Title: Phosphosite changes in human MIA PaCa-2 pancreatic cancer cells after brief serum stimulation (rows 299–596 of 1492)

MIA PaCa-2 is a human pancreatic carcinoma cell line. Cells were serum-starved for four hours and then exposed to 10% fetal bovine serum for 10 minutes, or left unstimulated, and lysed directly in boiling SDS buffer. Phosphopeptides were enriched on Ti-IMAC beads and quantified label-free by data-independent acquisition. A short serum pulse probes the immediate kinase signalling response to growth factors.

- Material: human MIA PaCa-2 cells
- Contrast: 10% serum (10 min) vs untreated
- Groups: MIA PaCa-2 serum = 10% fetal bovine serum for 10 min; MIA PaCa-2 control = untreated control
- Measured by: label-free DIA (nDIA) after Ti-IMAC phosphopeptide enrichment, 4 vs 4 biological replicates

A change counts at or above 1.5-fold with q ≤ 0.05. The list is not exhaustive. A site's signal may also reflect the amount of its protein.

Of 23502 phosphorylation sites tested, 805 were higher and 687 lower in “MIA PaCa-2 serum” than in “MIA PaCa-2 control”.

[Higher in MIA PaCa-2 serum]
- EHBP1L1 T730 – EH domain-binding protein 1-like protein 1 [Q8N3D4] — 11×, 4/4 agree
- HEBP2 S71 – Heme-binding protein 2 [Q9Y5Z4] — 10×, 4/4 agree
- SBF1 Y1752 – Myotubularin-related protein 5 [O95248] — 10×, 4/4 agree
- TRAPPC10 T433 – Trafficking protein particle complex subunit 10 [P48553] — 9.8×, 4/4 agree
- ZNF174 S239 – Zinc finger protein 174 [Q15697] — 9.7×, 4/4 agree
- SCARF2 S653 – Scavenger receptor class F member 2 [Q96GP6] — 9.5×, 4/4 agree
- BRIP1 S1181 – Fanconi anemia group J protein [Q9BX63] — 9.5×, 4/4 agree
- AGAP1 S605 – Arf-GAP with GTPase, ANK repeat and PH domain-containing protein 1 [Q9UPQ3] — 9.4×, 4/4 agree
- ADCY9 T1275 – Adenylate cyclase type 9 [O60503] — 9.3×, 4/4 agree
- ASH1L Y1426 – Histone-lysine N-methyltransferase ASH1L [Q9NR48] — 8.8×, 4/4 agree
- PKP3 S302 – Plakophilin-3 [Q9Y446] — 8.8×, 4/4 agree
- FOSL2 S83 – Fos-related antigen 2 [P15408] — 8.8×, 4/4 agree
- PTPN3 S367 – Tyrosine-protein phosphatase non-receptor type 3 [P26045] — 8.7×, 4/4 agree
- ADGRL1 S1129 – Adhesion G protein-coupled receptor L1 [O94910] — 8.7×, 4/4 agree
- SETD1A T1167 – Histone-lysine N-methyltransferase SETD1A [O15047] — 8.6×, 4/4 agree
- ESD S214 – S-formylglutathione hydrolase [P10768] — 8.3×, 4/4 agree
- PAPOLG S508 – Poly(A) polymerase gamma [Q9BWT3] — 8.2×, 4/4 agree
- FAM120C S979 – Constitutive coactivator of PPAR-gamma-like protein 2 [Q9NX05] — 8.1×, 4/4 agree
- DHX9 S1142 – ATP-dependent RNA helicase A [Q08211] — 7.9×, 4/4 agree
- PHF14 T287 – PHD finger protein 14 [O94880] — 7.9×, 4/4 agree
- NFKB2 S858 – Nuclear factor NF-kappa-B p100 subunit [Q00653] — 7.9×, 4/4 agree
- SETD1A S1169 – Histone-lysine N-methyltransferase SETD1A [O15047] — 7.9×, 4/4 agree
- HSP90AB1 S206 – Heat shock protein HSP 90-beta [P08238] — 7.8×, 4/4 agree
- FLNA T2336 – Filamin-A [P21333] — 7.8×, 4/4 agree
- DAXX S675 – Death domain-associated protein 6 [Q9UER7] — 7.7×, 4/4 agree
- TIPIN S220 – TIMELESS-interacting protein [Q9BVW5] — 7.6×, 4/4 agree
- IPO7 S1020 – Importin-7 [O95373] — 7.5×, 4/4 agree
- TBC1D16 S147 – TBC1 domain family member 16 [Q8TBP0] — 7.4×, 4/4 agree
- CXXC1 T227 – CXXC-type zinc finger protein 1 [Q9P0U4] — 7.2×, 4/4 agree
- VCL Y100 – Vinculin [P18206] — 7.2×, 4/4 agree
- PLCH1 S1302 – 1-phosphatidylinositol 4,5-bisphosphate phosphodiesterase eta-1 [Q4KWH8] — 7.1×, 4/4 agree
- CXXC1 S124 – CXXC-type zinc finger protein 1 [Q9P0U4] — 7×, 4/4 agree
- DLAT S98 – Dihydrolipoyllysine-residue acetyltransferase component of pyruvate dehydrogenase complex, mitochondrial [P10515] — 6.8×, 4/4 agree
- PTPN3 S370 – Tyrosine-protein phosphatase non-receptor type 3 [P26045] — 6.8×, 4/4 agree
- NSD1 S938 – Histone-lysine N-methyltransferase, H3 lysine-36 specific [Q96L73] — 6.5×, 4/4 agree
- GSPT1 S62 – Eukaryotic peptide chain release factor GTP-binding subunit ERF3A [P15170] — 6.5×, 4/4 agree
- CKAP5 S1861 – Cytoskeleton-associated protein 5 [Q14008] — 6×, 4/4 agree
- FMNL2 S179 – Formin-like protein 2 [Q96PY5] — 6×, 4/4 agree
- CAMKK1 S458 – Calcium/calmodulin-dependent protein kinase kinase 1 [Q8N5S9] — 6×, 4/4 agree
- SCRIB S1232 – Protein scribble homolog [Q14160] — 6×, 4/4 agree
- UBXN1 S199 – UBX domain-containing protein 1 [Q04323] — 5.9×, 4/4 agree
- TMPO S301 – Lamina-associated polypeptide 2, isoform alpha [P42166] — 5.9×, 4/4 agree
- ARAP1 S1419 – Arf-GAP with Rho-GAP domain, ANK repeat and PH domain-containing protein 1 [Q96P48] — 5.8×, 4/4 agree
- KDM6B T637 – Lysine-specific demethylase 6B [O15054] — 5.8×, 4/4 agree
- ZNF800 S317 – Zinc finger protein 800 [Q2TB10] — 5.7×, 4/4 agree
- BCAS3 S893 – BCAS3 microtubule associated cell migration factor [Q9H6U6] — 5.7×, 4/4 agree
- EDC4 S1389 – Enhancer of mRNA-decapping protein 4 [Q6P2E9] — 5.6×, 4/4 agree
- SYTL2 S488 – Synaptotagmin-like protein 2 [Q9HCH5] — 5.6×, 4/4 agree
- BAG6 T1053 – Large proline-rich protein BAG6 [P46379] — 5.5×, 4/4 agree
- TTC39B S120 – Tetratricopeptide repeat protein 39B [Q5VTQ0] — 5.4×, 4/4 agree
- SPTBN4 T2282 – Spectrin beta chain, non-erythrocytic 4 [Q9H254] — 5.4×, 4/4 agree
- DIS3L S989 – DIS3-like exonuclease 1 [Q8TF46] — 5.4×, 4/4 agree
- ZBTB11 S511 – Zinc finger and BTB domain-containing protein 11 [O95625] — 5.4×, 4/4 agree
- PRDX5 S101 – Peroxiredoxin-5, mitochondrial [P30044] — 5.3×, 4/4 agree
- FLNB Y1530 – Filamin-B [O75369] — 5.3×, 4/4 agree
- GTSE1 T465 – G2 and S phase-expressed protein 1 [Q9NYZ3] — 5.3×, 4/4 agree
- SENP2 S333 – Sentrin-specific protease 2 [Q9HC62] — 5.2×, 4/4 agree
- MED15 T612 – Mediator of RNA polymerase II transcription subunit 15 [Q96RN5] — 5.2×, 4/4 agree
- SETD5 S591 – Histone-lysine N-methyltransferase SETD5 [Q9C0A6] — 5.2×, 4/4 agree
- CEP170 S879 – Centrosomal protein of 170 kDa [Q5SW79] — 5.1×, 4/4 agree
- CAMKK1 S475 – Calcium/calmodulin-dependent protein kinase kinase 1 [Q8N5S9] — 5.1×, 4/4 agree
- AKAP13 S1507 – A-kinase anchor protein 13 [Q12802] — 5×, 4/4 agree
- RAI1 S1064 – Retinoic acid-induced protein 1 [Q7Z5J4] — 5×, 4/4 agree
- PWP1 S485 – Periodic tryptophan protein 1 homolog [Q13610] — 5×, 4/4 agree
- NFIX S466 – Nuclear factor 1 X-type [Q14938] — 5×, 4/4 agree
- RTKN S232 – Rhotekin [Q9BST9] — 4.9×, 4/4 agree
- SLC39A11 S125 – Zinc transporter ZIP11 [Q8N1S5] — 4.9×, 4/4 agree
- FARSA T190 – Phenylalanine--tRNA ligase alpha subunit [Q9Y285] — 4.9×, 4/4 agree
- CLIP2 S352 – CAP-Gly domain-containing linker protein 2 [Q9UDT6] — 4.7×, 4/4 agree
- ATF6 S16 – Cyclic AMP-dependent transcription factor ATF-6 alpha [P18850] — 4.7×, 4/4 agree
- ASXL2 S571 – Putative Polycomb group protein ASXL2 [Q76L83] — 4.6×, 4/4 agree
- CAND1 S859 – Cullin-associated NEDD8-dissociated protein 1 [Q86VP6] — 4.6×, 4/4 agree
- GRB7 S76 – Growth factor receptor-bound protein 7 [Q14451] — 4.5×, 4/4 agree
- PHF2 S1056 – Lysine-specific demethylase PHF2 [O75151] — 4.5×, 4/4 agree
- C2orf49 S143 – Ashwin [Q9BVC5] — 4.5×, 4/4 agree
- TMX1 S226 – Thioredoxin-related transmembrane protein 1 [Q9H3N1] — 4.4×, 4/4 agree
- RSBN1L S96 – Lysine-specific demethylase RSBN1L [Q6PCB5] — 4.4×, 4/4 agree
- DOCK5 T1794 – Dedicator of cytokinesis protein 5 [Q9H7D0] — 4.4×, 4/4 agree
- EP400 S315 – E1A-binding protein p400 [Q96L91] — 4.4×, 4/4 agree
- ATF7 T326 – Cyclic AMP-dependent transcription factor ATF-7 [P17544] — 4.4×, 4/4 agree
- AKAP17A S440 – A-kinase anchor protein 17A [Q02040] — 4.4×, 4/4 agree
- AKAP9 S2885 – A-kinase anchor protein 9 [Q99996] — 4.3×, 4/4 agree
- SNX1 S188 – Sorting nexin-1 [Q13596] — 4.3×, 4/4 agree
- DOCK5 S1756 – Dedicator of cytokinesis protein 5 [Q9H7D0] — 4.3×, 4/4 agree
- PSMG1 S186 – Proteasome assembly chaperone 1 [O95456] — 4.2×, 4/4 agree
- ERBB2 S998 – Receptor tyrosine-protein kinase erbB-2 [P04626] — 4.2×, 4/4 agree
- RANBP2 S1509 – E3 SUMO-protein ligase RanBP2 [P49792] — 4.2×, 4/4 agree
- SNX13 S771 – Sorting nexin-13 [Q9Y5W8] — 4.2×, 4/4 agree
- AHCTF1 S2043 – Protein ELYS [Q8WYP5] — 4.2×, 4/4 agree
- EIF2A S526 – Eukaryotic translation initiation factor 2A [Q9BY44] — 4.1×, 4/4 agree
- PLEKHF2 S16 – Pleckstrin homology domain-containing family F member 2 [Q9H8W4] — 4.1×, 4/4 agree
- CHAMP1 S196 – Chromosome alignment-maintaining phosphoprotein 1 [Q96JM3] — 4.1×, 4/4 agree
- ZNF609 T823 – Zinc finger protein 609 [O15014] — 4.1×, 4/4 agree
- DOP1B S681 – Protein DOP1B [Q9Y3R5] — 4×, 4/4 agree
- HBS1L S127 – HBS1-like protein [Q9Y450] — 4×, 4/4 agree
- RIOK3 S112 – Serine/threonine-protein kinase RIO3 [O14730] — 3.9×, 4/4 agree
- DDX17 S64 – Probable ATP-dependent RNA helicase DDX17 [Q92841] — 3.9×, 4/4 agree
- KAT6A S1089 – Histone acetyltransferase KAT6A [Q92794] — 3.9×, 4/4 agree
- CLCN6 S683 – H(+)/Cl(-) exchange transporter 6 [P51797] — 3.9×, 4/4 agree
- HEATR3 T340 – HEAT repeat-containing protein 3 [Q7Z4Q2] — 3.9×, 4/4 agree
- ARHGEF18 S1348 – Rho guanine nucleotide exchange factor 18 [Q6ZSZ5] — 3.8×, 4/4 agree
- ASH1L S1226 – Histone-lysine N-methyltransferase ASH1L [Q9NR48] — 3.8×, 4/4 agree
- SCRIB S1223 – Protein scribble homolog [Q14160] — 3.8×, 4/4 agree
- ZNF646 S1775 – Zinc finger protein 646 [O15015] — 3.8×, 4/4 agree
- BRCA1 S1328 – Breast cancer type 1 susceptibility protein [P38398] — 3.8×, 4/4 agree
- POLR2M S72 – DNA-directed RNA polymerase II subunit GRINL1A [P0CAP2] — 3.8×, 4/4 agree
- ELK1 T417 – ETS domain-containing protein Elk-1 [P19419] — 3.8×, 4/4 agree
- ITPR3 S916 – Inositol 1,4,5-trisphosphate-gated calcium channel ITPR3 [Q14573] — 3.8×, 4/4 agree
- BRD2 Y40 – Bromodomain-containing protein 2 [P25440] — 3.8×, 4/4 agree
- ARHGEF28 S758 – Rho guanine nucleotide exchange factor 28 [Q8N1W1] — 3.8×, 4/4 agree
- TOGARAM1 S850 – TOG array regulator of axonemal microtubules protein 1 [Q9Y4F4] — 3.7×, 4/4 agree
- BAZ1A S1339 – Bromodomain adjacent to zinc finger domain protein 1A [Q9NRL2] — 3.7×, 4/4 agree
- IRS1 S616 – Insulin receptor substrate 1 [P35568] — 3.6×, 4/4 agree
- WDR33 S1219 – pre-mRNA 3' end processing protein WDR33 [Q9C0J8] — 3.6×, 4/4 agree
- NAV1 S1154 – Neuron navigator 1 [Q8NEY1] — 3.6×, 4/4 agree
- LASP1 S61 – LIM and SH3 domain protein 1 [Q14847] — 3.6×, 4/4 agree
- FOXO3B T117 – Forkhead box protein O3B [A0A2Z4LIS9] — 3.6×, 4/4 agree
- PNPLA6 S372 – Patatin-like phospholipase domain-containing protein 6 [Q8IY17] — 3.6×, 4/4 agree
- ACIN1 S825 – Apoptotic chromatin condensation inducer in the nucleus [Q9UKV3] — 3.5×, 4/4 agree
- MOB3A S38 – MOB kinase activator 3A [Q96BX8] — 3.5×, 4/4 agree
- CUX1 S1215 – Homeobox protein cut-like 1 [P39880] — 3.5×, 4/4 agree
- FAM193A S642 – Protein FAM193A [P78312] — 3.5×, 4/4 agree
- SOS1 S1205 – Son of sevenless homolog 1 [Q07889] — 3.5×, 4/4 agree
- SNTB2 S208 – Beta-2-syntrophin [Q13425] — 3.5×, 4/4 agree
- ZNF217 S974 – Zinc finger protein 217 [O75362] — 3.5×, 4/4 agree
- RELL1 S161 – RELT-like protein 1 [Q8IUW5] — 3.4×, 4/4 agree
- RELL1 S157 – RELT-like protein 1 [Q8IUW5] — 3.4×, 4/4 agree
- AFDN S1799 – Afadin [P55196] — 3.4×, 4/4 agree
- ZC3H11A S290 – Zinc finger CCCH domain-containing protein 11A [O75152] — 3.4×, 4/4 agree
- CRYBG3 S994 – Very large A-kinase anchor protein [Q68DQ2] — 3.4×, 4/4 agree
- RPS6KA4 Y359 – Ribosomal protein S6 kinase alpha-4 [O75676] — 3.4×, 4/4 agree
- SIPA1L3 S1382 – Signal-induced proliferation-associated 1-like protein 3 [O60292] — 3.4×, 4/4 agree
- SLCO4A1 S34 – Solute carrier organic anion transporter family member 4A1 [Q96BD0] — 3.3×, 4/4 agree
- SBNO1 S794 – Protein strawberry notch homolog 1 [A3KN83] — 3.3×, 4/4 agree
- NUMA1 S2047 – Nuclear mitotic apparatus protein 1 [Q14980] — 3.3×, 4/4 agree
- SUGP2 S315 – SURP and G-patch domain-containing protein 2 [Q8IX01] — 3.3×, 4/4 agree
- C2CD5 T314 – C2 domain-containing protein 5 [Q86YS7] — 3.3×, 4/4 agree
- RIPOR1 S334 – Rho family-interacting cell polarization regulator 1 [Q6ZS17] — 3.3×, 4/4 agree
- ALPK3 S1663 – Alpha-protein kinase 3 [Q96L96] — 3.3×, 4/4 agree
- PACS1 S320 – Phosphofurin acidic cluster sorting protein 1 [Q6VY07] — 3.2×, 4/4 agree
- SUGP2 S96 – SURP and G-patch domain-containing protein 2 [Q8IX01] — 3.2×, 4/4 agree
- LRRC41 S276 – Leucine-rich repeat-containing protein 41 [Q15345] — 3.2×, 4/4 agree
- DDX52 S22 – Probable ATP-dependent RNA helicase DDX52 [Q9Y2R4] — 3.2×, 4/4 agree
- DGCR2 S381 – Integral membrane protein DGCR2/IDD [P98153] — 3.2×, 4/4 agree
- PFKFB2 S483 – 6-phosphofructo-2-kinase/fructose-2,6-bisphosphatase 2 [O60825] — 3.2×, 4/4 agree
- TLK1 S94 – Serine/threonine-protein kinase tousled-like 1 [Q9UKI8] — 3.2×, 4/4 agree
- PARD3 Y719 – Partitioning defective 3 homolog [Q8TEW0] — 3.2×, 4/4 agree
- ATAD2 S1302 – ATPase family AAA domain-containing protein 2 [Q6PL18] — 3.2×, 4/4 agree
- DTNBP1 S11 – Dysbindin [Q96EV8] — 3.2×, 4/4 agree

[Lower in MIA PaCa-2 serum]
- ZMYM3 S172 – Zinc finger MYM-type protein 3 [Q14202] — 23×, 4/4 agree
- VIM S22 – Vimentin [P08670] — 23×, 4/4 agree
- MAP1S S643 – Microtubule-associated protein 1S [Q66K74] — 23×, 4/4 agree
- ACVR2B T501 – Activin receptor type-2B [Q13705] — 23×, 4/4 agree
- EEF1B2 S174 – Elongation factor 1-beta [P24534] — 22×, 4/4 agree
- EPHB2 S586 – Ephrin type-B receptor 2 [P29323] — 22×, 4/4 agree
- NUMA1 S1728 – Nuclear mitotic apparatus protein 1 [Q14980] — 22×, 4/4 agree
- NDC80 S77 – Kinetochore protein NDC80 homolog [O14777] — 22×, 4/4 agree
- KDM3B S773 – Lysine-specific demethylase 3B [Q7LBC6] — 21×, 4/4 agree
- NR3C1 S45 – Glucocorticoid receptor [P04150] — 21×, 4/4 agree
- CCNE2 S21 – G1/S-specific cyclin-E2 [O96020] — 21×, 4/4 agree
- PDPK1 S25 – 3-phosphoinositide-dependent protein kinase 1 [O15530] — 21×, 4/4 agree
- ETV6 S236 – Transcription factor ETV6 [P41212] — 21×, 4/4 agree
- NOL8 S930 – Nucleolar protein 8 [Q76FK4] — 20×, 4/4 agree
- PHF20 S415 – PHD finger protein 20 [Q9BVI0] — 20×, 4/4 agree
- MBD6 S211 – Methyl-CpG-binding domain protein 6 [Q96DN6] — 20×, 4/4 agree
- TSC2 S1420 – Tuberin [P49815] — 20×, 4/4 agree
- FANCD2 S1435 – Fanconi anemia group D2 protein [Q9BXW9] — 20×, 4/4 agree
- C19orf47 T155 – Uncharacterized protein C19orf47 [Q8N9M1] — 19×, 4/4 agree
- MPP1 S243 – 55 kDa erythrocyte membrane protein [Q00013] — 19×, 4/4 agree
- AKAP13 S1857 – A-kinase anchor protein 13 [Q12802] — 19×, 4/4 agree
- AHNAK S2542 – Neuroblast differentiation-associated protein AHNAK [Q09666] — 19×, 4/4 agree
- IL6ST S820 – Interleukin-6 receptor subunit beta [P40189] — 19×, 4/4 agree
- SRCAP S1117 – Helicase SRCAP [Q6ZRS2] — 19×, 4/4 agree
- MAST2 S278 – Microtubule-associated serine/threonine-protein kinase 2 [Q6P0Q8] — 18×, 4/4 agree
- TBC1D2B S155 – TBC1 domain family member 2B [Q9UPU7] — 18×, 4/4 agree
- SORBS1 S350 – Sorbin and SH3 domain-containing protein 1 [Q9BX66] — 18×, 4/4 agree
- SRRM2 S1982 – Serine/arginine repetitive matrix protein 2 [Q9UQ35] — 18×, 4/4 agree
- TMEM209 S222 – Transmembrane protein 209 [Q96SK2] — 18×, 4/4 agree
- ADSL Y13 – Adenylosuccinate lyase [P30566] — 17×, 4/4 agree
- SMARCA1 T118 – SWI/SNF-related matrix-associated actin-dependent regulator of chromatin subfamily A member 1 [P28370] — 17×, 4/4 agree
- SPEG S526 – Striated muscle preferentially expressed protein kinase [Q15772] — 17×, 4/4 agree
- TUFM S270 – Elongation factor Tu, mitochondrial [P49411] — 17×, 4/4 agree
- SOS1 S1265 – Son of sevenless homolog 1 [Q07889] — 17×, 4/4 agree
- CPOX S416 – Oxygen-dependent coproporphyrinogen-III oxidase, mitochondrial [P36551] — 17×, 4/4 agree
- TBKBP1 S463 – TANK-binding kinase 1-binding protein 1 [A7MCY6] — 16×, 4/4 agree
- PCNT S2327 – Pericentrin [O95613] — 16×, 4/4 agree
- NUP107 S57 – Nuclear pore complex protein Nup107 [P57740] — 16×, 4/4 agree
- MCL1 T92 – Induced myeloid leukemia cell differentiation protein Mcl-1 [Q07820] — 16×, 4/4 agree
- MAP2 S1347 – Microtubule-associated protein 2 [P11137] — 16×, 4/4 agree
- RFC1 S173 – Replication factor C subunit 1 [P35251] — 16×, 4/4 agree
- ARAF T318 – Serine/threonine-protein kinase A-Raf [P10398] — 16×, 4/4 agree
- NEDD4L S487 – E3 ubiquitin-protein ligase NEDD4-like [Q96PU5] — 16×, 4/4 agree
- CENPV S30 – Centromere protein V [Q7Z7K6] — 15×, 4/4 agree
- ZMYM2 S624 – Zinc finger MYM-type protein 2 [Q9UBW7] — 15×, 4/4 agree
- SRRM2 S395 – Serine/arginine repetitive matrix protein 2 [Q9UQ35] — 15×, 4/4 agree
- GPRIN1 S165 – G protein-regulated inducer of neurite outgrowth 1 [Q7Z2K8] — 15×, 4/4 agree
- GATAD2A T57 – Transcriptional repressor p66-alpha [Q86YP4] — 15×, 4/4 agree
- FAM171A1 S511 – Protein FAM171A1 [Q5VUB5] — 15×, 4/4 agree
- DDB1 S720 – DNA damage-binding protein 1 [Q16531] — 15×, 4/4 agree
- RBM26 S89 – RNA-binding protein 26 [Q5T8P6] — 14×, 4/4 agree
- NUP153 S386 – Nuclear pore complex protein Nup153 [P49790] — 14×, 4/4 agree
- FAM53C S255 – Protein FAM53C [Q9NYF3] — 14×, 4/4 agree
- TEX2 S162 – Testis-expressed protein 2 [Q8IWB9] — 14×, 4/4 agree
- UBE2K S199 – Ubiquitin-conjugating enzyme E2 K [P61086] — 14×, 4/4 agree
- CUL9 S947 – Cullin-9 [Q8IWT3] — 14×, 4/4 agree
- RIDA S136 – 2-iminobutanoate/2-iminopropanoate deaminase [P52758] — 14×, 4/4 agree
- USP19 S406 – Ubiquitin carboxyl-terminal hydrolase 19 [O94966] — 14×, 4/4 agree
- MICAL3 S1759 – [F-actin]-monooxygenase MICAL3 [Q7RTP6] — 14×, 4/4 agree
- NFATC1 S282 – Nuclear factor of activated T-cells, cytoplasmic 1 [O95644] — 14×, 4/4 agree
- RELL1 T253 – RELT-like protein 1 [Q8IUW5] — 14×, 4/4 agree
- ORC1 S258 – Origin recognition complex subunit 1 [Q13415] — 14×, 4/4 agree
- FZD3 S615 – Frizzled-3 [Q9NPG1] — 13×, 4/4 agree
- FAM83G S616 – Protein FAM83G [A6ND36] — 13×, 4/4 agree
- MAP2 S1555 – Microtubule-associated protein 2 [P11137] — 13×, 4/4 agree
- EPG5 S1393 – Ectopic P granules protein 5 homolog [Q9HCE0] — 13×, 4/4 agree
- CAMSAP2 S439 – Calmodulin-regulated spectrin-associated protein 2 [Q08AD1] — 13×, 4/4 agree
- PPP4R1 S538 – Serine/threonine-protein phosphatase 4 regulatory subunit 1 [Q8TF05] — 13×, 4/4 agree
- LIMCH1 S718 – LIM and calponin homology domains-containing protein 1 [Q9UPQ0] — 13×, 4/4 agree
- HIVEP1 S667 – Zinc finger protein 40 [P15822] — 13×, 4/4 agree
- KTN1 S1327 – Kinectin [Q86UP2] — 13×, 4/4 agree
- NSD2 T422 – Histone-lysine N-methyltransferase NSD2 [O96028] — 13×, 4/4 agree
- PACSIN3 S327 – Protein kinase C and casein kinase substrate in neurons protein 3 [Q9UKS6] — 12×, 4/4 agree
- BCL9 T139 – B-cell CLL/lymphoma 9 protein [O00512] — 12×, 4/4 agree
- CDC25B S50 – M-phase inducer phosphatase 2 [P30305] — 12×, 4/4 agree
- ATG4D S184 – Cysteine protease ATG4D [Q86TL0] — 12×, 4/4 agree
- ZFC3H1 S953 – Zinc finger C3H1 domain-containing protein [O60293] — 11×, 4/4 agree
- RAB3GAP1 S694 – Rab3 GTPase-activating protein catalytic subunit [Q15042] — 11×, 4/4 agree
- SEPHS2 T111 – Selenide, water dikinase 2 [Q99611] — 11×, 4/4 agree
- AAAS S33 – Aladin [Q9NRG9] — 11×, 4/4 agree
- CAMSAP2 S970 – Calmodulin-regulated spectrin-associated protein 2 [Q08AD1] — 11×, 4/4 agree
- RAB12 S223 – Ras-related protein Rab-12 [Q6IQ22] — 11×, 4/4 agree
- FHIP1B S897 – FHF complex subunit HOOK-interacting protein 1B [Q8N612] — 11×, 4/4 agree
- NUP93 S669 – Nuclear pore complex protein Nup93 [Q8N1F7] — 11×, 4/4 agree
- AFAP1 S282 – Actin filament-associated protein 1 [Q8N556] — 11×, 4/4 agree
- AFDN S1774 – Afadin [P55196] — 10×, 4/4 agree
- ITGB4 T973 – Integrin beta-4 [P16144] — 10×, 4/4 agree
- DENND1A S473 – DENN domain-containing protein 1A [Q8TEH3] — 10×, 4/4 agree
- NSMCE3 S304 – Non-structural maintenance of chromosomes element 3 homolog [Q96MG7] — 10×, 4/4 agree
- PCM1 S872 – Pericentriolar material 1 protein [Q15154] — 10×, 4/4 agree
- SRRM2 S1691 – Serine/arginine repetitive matrix protein 2 [Q9UQ35] — 10×, 4/4 agree
- CEP85L S58 – Centrosomal protein of 85 kDa-like [Q5SZL2] — 9.9×, 4/4 agree
- RANBP9 S483 – Ran-binding protein 9 [Q96S59] — 9.6×, 4/4 agree
- HYCC2 S521 – Hyccin 2 [Q8IXS8] — 9.6×, 4/4 agree
- FANCI S411 – Fanconi anemia group I protein [Q9NVI1] — 9.6×, 4/4 agree
- BCLAF1 S262 – Bcl-2-associated transcription factor 1 [Q9NYF8] — 9.5×, 4/4 agree
- PPP1R13L S280 – RelA-associated inhibitor [Q8WUF5] — 9.5×, 4/4 agree
- TP53 S15 – Cellular tumor antigen p53 [P04637] — 9.4×, 4/4 agree
- PKP4 Y443 – Plakophilin-4 [Q99569] — 9.4×, 4/4 agree
- YAP1 S382 – Transcriptional coactivator YAP1 [P46937] — 9.3×, 4/4 agree
- MAP3K1 S1018 – Mitogen-activated protein kinase kinase kinase 1 [Q13233] — 9.3×, 4/4 agree
- MIDEAS T704 – Mitotic deacetylase-associated SANT domain protein [Q6PJG2] — 9×, 4/4 agree
- FOXM1 T620 – Forkhead box protein M1 [Q08050] — 9×, 4/4 agree
- MYBL2 S452 – Myb-related protein B [P10244] — 8.9×, 4/4 agree
- CDC42EP4 S292 – Cdc42 effector protein 4 [Q9H3Q1] — 8.9×, 4/4 agree
- BCR T1049 – Breakpoint cluster region protein [P11274] — 8.7×, 4/4 agree
- ATRX S706 – Transcriptional regulator ATRX [P46100] — 8.6×, 4/4 agree
- AHNAK2 S2006 – Protein AHNAK2 [Q8IVF2] — 8.5×, 4/4 agree
- ATP1A3 S207 – Sodium/potassium-transporting ATPase subunit alpha-3 [P13637] — 8.4×, 4/4 agree
- LSM14A T194 – Protein LSM14 homolog A [Q8ND56] — 8.3×, 4/4 agree
- PIK3C2A S329 – Phosphatidylinositol 4-phosphate 3-kinase C2 domain-containing subunit alpha [O00443] — 8.3×, 4/4 agree
- CENPT T85 – Centromere protein T [Q96BT3] — 8.2×, 4/4 agree
- KHSRP S129 – Far upstream element-binding protein 2 [Q92945] — 8.2×, 4/4 agree
- ARFGAP2 S237 – ADP-ribosylation factor GTPase-activating protein 2 [Q8N6H7] — 8.1×, 4/4 agree
- ATRX S1978 – Transcriptional regulator ATRX [P46100] — 8×, 4/4 agree
- KIRREL1 S642 – Kin of IRRE-like protein 1 [Q96J84] — 7.9×, 4/4 agree
- PLEKHO2 T215 – Pleckstrin homology domain-containing family O member 2 [Q8TD55] — 7.8×, 4/4 agree
- FAM171A1 S544 – Protein FAM171A1 [Q5VUB5] — 7.8×, 4/4 agree
- SRRM1 S795 – Serine/arginine repetitive matrix protein 1 [Q8IYB3] — 7.7×, 4/4 agree
- TNRC6C S1218 – Trinucleotide repeat-containing gene 6C protein [Q9HCJ0] — 7.6×, 4/4 agree
- ZNF580 S15 – Zinc finger protein 580 [Q9UK33] — 7.6×, 4/4 agree
- SIK3 T1217 – Serine/threonine-protein kinase SIK3 [Q9Y2K2] — 7.5×, 4/4 agree
- RPAP3 S513 – RNA polymerase II-associated protein 3 [Q9H6T3] — 7.5×, 4/4 agree
- TBKBP1 S365 – TANK-binding kinase 1-binding protein 1 [A7MCY6] — 7.4×, 4/4 agree
- SHKBP1 T696 – SH3KBP1-binding protein 1 [Q8TBC3] — 7.3×, 4/4 agree
- AATK S495 – Serine/threonine-protein kinase LMTK1 [Q6ZMQ8] — 7.3×, 4/4 agree
- AHNAK2 S447 – Protein AHNAK2 [Q8IVF2] — 7.3×, 4/4 agree
- SON S1759 – Protein SON [P18583] — 7.3×, 4/4 agree
- PAK6 Y365 – Serine/threonine-protein kinase PAK 6 [Q9NQU5] — 7.2×, 4/4 agree
- AHNAK2 S5175 – Protein AHNAK2 [Q8IVF2] — 7.2×, 4/4 agree
- LARP7 S249 – La-related protein 7 [Q4G0J3] — 7.1×, 4/4 agree
- DCAF10 S89 – DDB1- and CUL4-associated factor 10 [Q5QP82] — 7.1×, 4/4 agree
- DGCR8 T371 – Microprocessor complex subunit DGCR8 [Q8WYQ5] — 7.1×, 4/4 agree
- GMPS S382 – GMP synthase [glutamine-hydrolyzing] [P49915] — 7×, 4/4 agree
- MKI67 T2328 – Proliferation marker protein Ki-67 [P46013] — 7×, 4/4 agree
- APC2 S108 – Adenomatous polyposis coli protein 2 [O95996] — 6.9×, 4/4 agree
- LATS1 T255 – Serine/threonine-protein kinase LATS1 [O95835] — 6.7×, 4/4 agree
- NEK1 S418 – Serine/threonine-protein kinase Nek1 [Q96PY6] — 6.6×, 4/4 agree
- TTC28 S2307 – Tetratricopeptide repeat protein 28 [Q96AY4] — 6.6×, 4/4 agree
- MYO18A S51 – Unconventional myosin-XVIIIa [Q92614] — 6.5×, 4/4 agree
- MYO18A S52 – Unconventional myosin-XVIIIa [Q92614] — 6.5×, 4/4 agree
- DNMT3B S136 – DNA (cytosine-5)-methyltransferase 3B [Q9UBC3] — 6.4×, 4/4 agree
- AFDN S1172 – Afadin [P55196] — 6.4×, 4/4 agree
- TNS3 S873 – Tensin-3 [Q68CZ2] — 6.4×, 4/4 agree
- IFIT3 S374 – Interferon-induced protein with tetratricopeptide repeats 3 [O14879] — 6.4×, 4/4 agree
- FOSL2 S320 – Fos-related antigen 2 [P15408] — 6.3×, 4/4 agree
- PCF11 S1493 – Pre-mRNA cleavage complex 2 protein Pcf11 [O94913] — 6.2×, 4/4 agree
- AFDN S1173 – Afadin [P55196] — 6.1×, 4/4 agree
- VCL S272 – Vinculin [P18206] — 6.1×, 4/4 agree